## era – GTPase Era in Staphylococcus aureus [Q2FY06]

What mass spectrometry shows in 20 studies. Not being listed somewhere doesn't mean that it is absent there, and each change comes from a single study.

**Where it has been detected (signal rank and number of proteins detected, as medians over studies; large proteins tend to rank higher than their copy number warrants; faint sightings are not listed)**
* cultured cells [rank 530 of 1400 (19 studies, middle half 380 to 560)]

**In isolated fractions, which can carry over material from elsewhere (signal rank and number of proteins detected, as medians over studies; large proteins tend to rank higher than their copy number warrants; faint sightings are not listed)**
* cultured cells, insoluble fraction [rank 160 of 600 (1 study)]

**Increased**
* ciprofloxacin-resistant Staphylococcus aureus (strain NCTC 8325 background) | A549 cell infection environment vs TSB medium | 1.6× (n=3)
* Staphylococcus aureus USA300 Lac (JE2) cells | 6 µM L15 (5 h) vs DMSO | 1.7× (n=4)
* Staphylococcus aureus JE2 (MRSA) cultures grown on agar | growth in milk vs growth on BHI | 1.8× (n=5)

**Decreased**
* secreted proteins from Staphylococcus aureus USA300 LAC cultures grown in TSB | 6 h vs 3 h of growth | quantified only in 3 h (n=4)